Flotillin (FLOT2) in Chlorocebus sabaeus

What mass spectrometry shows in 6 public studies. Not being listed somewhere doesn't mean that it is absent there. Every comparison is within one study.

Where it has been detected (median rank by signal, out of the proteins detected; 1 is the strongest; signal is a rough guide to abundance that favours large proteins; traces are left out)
  Vero E6 cells (Chlorocebus sabaeus with Severe acute respiratory syndrome coronavirus 2): rank 670 of 4300 (5 studies, 440 to 1900)
  Vero E6 cells: rank 1400 of 5100 (2 studies, 900 to 1900)
  COS-7 cells: rank 2100 of 7900 (1 study)